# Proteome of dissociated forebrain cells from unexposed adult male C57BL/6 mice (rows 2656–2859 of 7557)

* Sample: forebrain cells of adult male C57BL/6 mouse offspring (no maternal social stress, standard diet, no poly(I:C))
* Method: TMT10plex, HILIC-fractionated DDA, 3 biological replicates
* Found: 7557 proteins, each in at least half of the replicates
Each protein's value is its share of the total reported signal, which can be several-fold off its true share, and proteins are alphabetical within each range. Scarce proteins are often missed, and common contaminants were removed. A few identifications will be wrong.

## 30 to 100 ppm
* Aamdc
* Abcf3
* Abhd3
* Acp1
* Afap1l2
* Ahcyl2
* Aldh18a1
* Ankrd13a
* Anks1a
* Ano10
* Ap2s1
* Apip
* App
* Arhgap31
* Arhgef1
* Arl1
* Arl2
* Atp6ap2
* Atp6v1g2
* Bcas3
* Bcr
* Bdh2
* Bles03
* Bzw2
* Calml4
* Casp6
* Cavin3
* Cc2d1b
* Celf1
* Ces1d
* Cetn3
* Cfap300
* Cfap36
* Chm
* Cldn11
* Cldn5
* Clpb
* Cluh
* Cntrl
* Col6a1
* Cops6
* Cops8
* Coq9
* Coro2b
* Cpne6
* Cpsf6
* Cpsf7
* Ctps2
* Cwc15
* Cwc27
* Cyp46a1
* Dnmt1
* Elavl4/Elavl2
* Elmo2
* Engase
* Entpd2
* Ergic1
* Fip1l1
* Flt1
* Fmo5
* Fsd1
* Fut8
* Gabarapl2
* Galk1
* Galns
* Galnt1
* Git2
* Gnai1
* Gnl1
* Gorasp2
* Gramd1b
* Gucy1a1
* Gucy1a2
* H1f10
* Hbb-b1
* Hdhd5
* Hexa
* Hmgn3
* Hsd11b1
* Hsdl1
* Ift70b/Ift70a2
* Ilvbl
* Impdh1
* Isg15
* Kcnj13
* Lactb2
* Ldah
* Lmbrd2
* Lypla1
* Mark3
* Mast4
* Mat2a
* Mboat2
* Mcee
* Mdn1
* Mical1
* Micu1
* Mms19
* Mob2
* Mogs
* Msi1
* Mtch1
* Mtmr2
* Mtmr9
* Mycbp2
* Ndufa2
* Ndufaf1
* Nos1
* Nostrin
* Nsun2
* Nudcd3
* Nudt5
* Ocrl
* Osbpl9
* Ostf1
* Otud7b
* Paf1
* Paip1
* Pbdc1
* Pde4b
* Pdp1
* Pepd
* Pkn2
* Pld3
* Plin4
* Plrg1
* Pnkp
* Podxl
* Poldip2
* Ppih
* Ppm1b
* Ppp1cc
* Prrt2
* Psmb8
* Ptcd3
* Ptn
* Ptprz1
* Rab33b
* Rab8a
* Rap1gap
* Rapgef2
* Rasa1
* Raver1
* Rbm17
* Rbm6
* Rdh11
* Rftn2
* Ric8a
* Rilpl1
* Ripk1
* Rpap3
* Rprd2
* Rps6ka3
* Rsph9
* Ryr2
* S100a9
* Scaf4
* Scrib
* Scrn2
* Sdf4
* Sh3glb2
* Shtn1
* Sik3
* Slc12a7
* Slc12a9
* Smap2
* Smarca4
* Smarcc1
* Smarcd1
* Smpd2
* Snap23
* Sos1
* Spcs3
* Spg7
* Ssr4
* Stx18
* Tanc2
* Tapt1
* Tax1bp1
* Tbc1d5
* Tbcc
* Tek
* Tm9sf4
* Tmem165
* Tmf1
* Tomm40
* Tpmt
* Trpv4
* Tsnax
* Ttc38
* Txndc12
* Ublcp1
* Ubr5
* Vcpip1
* Vipas39
* Vps13d
* Vps33a
* Vps33b
* Wdr48
* Wdr54
* Zc3h15
* Zc3h4
* Zmynd8
* Zranb2